## Copper transport protein CutJ (cutJ) in Bacillus subtilis [C0SP95]

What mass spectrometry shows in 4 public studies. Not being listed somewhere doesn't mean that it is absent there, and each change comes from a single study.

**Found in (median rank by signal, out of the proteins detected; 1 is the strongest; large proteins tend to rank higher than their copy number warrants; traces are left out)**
- cultured cells  no. 850 of 1900 (2 studies, 770 to 930)
- spores  no. 930 of 1300 (1 study)

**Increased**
- rsbRA and rsbS stop codons with other stressosome component deletions vs wild type, untreated [Bacillus subtilis PY79 cells with stop codons in rsbRA and rsbS and deletion of other stressosome components vs Bacillus subtilis PY79 wild-type cells]: 1.8× (n=3)
- 20 h vs 8 h of biofilm growth [pellicle biofilm of Bacillus subtilis NCIB 3610]: 2.1× (n=3)
- 32 h vs 8 h of biofilm growth [pellicle biofilm of Bacillus subtilis NCIB 3610]: 6.5× (n=3)

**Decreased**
- 3% ethanol (60 min) vs untreated, in stressosome deletion strain [Bacillus subtilis PY79 cells with clean deletion of rsbRA-rsbS and all other stressosome components]: 1.8× (n=3)
- 3% ethanol (60 min) vs untreated, in rsbRA/rsbS stop-codon strain [Bacillus subtilis PY79 cells with stop codons in rsbRA and rsbS and deletion of other stressosome components]: 2.2× (n=3)
- 60 min at 54 °C vs before heat shock, wild type [Bacillus subtilis cultures grown in LB medium at 37 °C]: 2.6× (n=3)
- transition phase vs late exponential phase, ymcA deletion [Bacillus subtilis 168 cells grown in LB]: 2× (n=4)